Title: Homo sapiens KPNA7, Importin subunit alpha-8

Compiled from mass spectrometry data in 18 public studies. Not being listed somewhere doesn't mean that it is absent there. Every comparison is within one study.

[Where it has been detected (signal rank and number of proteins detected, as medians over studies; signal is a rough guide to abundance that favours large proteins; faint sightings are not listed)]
- 2-cell embryo	no. 1100 of 6100 (1 study)
- iPSC-derived midbrain progenitor cells	no. 1900 of 6700 (1 study)
- germinal vesicle oocytes	no. 1900 of 6000 (1 study)
- oocytes	no. 1300 of 1900 (1 study)
- NCI-H23 cells	no. 2400 of 6100 (2 studies, 790 to 3900)
- prostate cancer cells	no. 3700 of 8400 (2 studies, 3600 to 3900)

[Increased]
- human MDA-MB-231 triple-negative breast cancer cells | cisplatin-resistant vs cisplatin-sensitive | 1.5-fold (n=3)
- human pancreatic ductal adenocarcinoma cells | sotorasib plus JWJ-01-306 vs sotorasib alone (5 days) | 10-fold (n=3)
- human SW620 colorectal adenocarcinoma cells expressing HLA-A*03:01 | chemotherapy vs DMSO | 22-fold (n=3)
- chromatin fraction of human U2OS cells | H2O2 (20 min) vs untreated | 2.1-fold (n=4)

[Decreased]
- human A375 melanoma cells | vemurafenib (24 h) vs untreated | 4.8-fold (n=3)
- proliferative early-passage human IMR90 lung fibroblasts | hydrogen peroxide (2 h, lysed 24 h later) vs untreated | quantified only in untreated (n=3)
- human LUHMES cells differentiated towards neurons in culture | day 15 of differentiation vs day 0, wild type | 5.1-fold (n=3)
- human SU-DHL-6 diffuse large B cell lymphoma cells | EZH2 inhibitor vs DMSO | 1.6-fold (n=4)
- human SW1222 colorectal cancer cells | hypoxia vs normoxia, both at pH 6.4 | 2.6-fold (n=3)
- human SW1222 colorectal cancer cells | acidic pH 6.4 vs pH 7.4, both in hypoxia | 2.7-fold (n=3)
- human WERI-RB1 retinoblastoma cells | etoposide-resistant WERI-ETOR vs parental WERI-RB1 | 1.7-fold (n=5)

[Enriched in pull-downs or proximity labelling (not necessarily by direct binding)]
- anti-FLAG pull-downs from human HEK293T cells | Flag-YTHDC1 pull-down vs empty vector pull-down | 3.6-fold (n=3)